Bos taurus GSPT1, G1 to S phase transition 1 [F6Q087]

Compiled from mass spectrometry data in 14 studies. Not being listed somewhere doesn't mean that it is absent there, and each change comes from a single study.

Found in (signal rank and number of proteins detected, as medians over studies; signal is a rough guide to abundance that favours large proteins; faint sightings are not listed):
  MDBK cells (Bos taurus with Caprine alphaherpesvirus 1): #200 of 3100 (1 study)
  MDBK cells: #210 of 3100 (1 study)
  myoblasts: #400 of 4800 (1 study)
  blastocyst: #480 of 2300 (1 study)
  rumen epithelium: #680 of 3000 (1 study)
  endometrial epithelial cells: #720 of 1700 (1 study)
  granulosa cells: #1100 of 4100 (1 study)
  kidney: #1300 of 5200 (1 study)
  vitreous humor: #650 of 1200 (1 study)
  corpus luteum: #800 of 1700 (1 study)
  submandibular gland: #1200 of 3100 (1 study)
  testis: #1500 of 4400 (1 study)
  peripheral blood lymphocytes: #970 of 1900 (1 study)
  anterior pituitary: #1600 of 3800 (1 study)

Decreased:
  estrous cycle day 8-12 vs day 5-7, in corpus luteum of German Fleckvieh dairy cows: 1.6× (n=8)
  conventional differentiation medium vs undifferentiated myoblasts in myoblast medium, in primary bovine myoblast lines derived from skeletal muscle and expanded in culture: 2× (n=2)

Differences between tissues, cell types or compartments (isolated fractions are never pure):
  outer cortex region 1 vs outer cortex region 2, in insoluble fraction of lens cortex fiber cells from bovine lenses: 1.6× higher (n=4)
  outer cortex region 1 vs outer cortex region 2, in soluble fraction of lens cortex fiber cells from bovine lenses: 2× higher (n=4)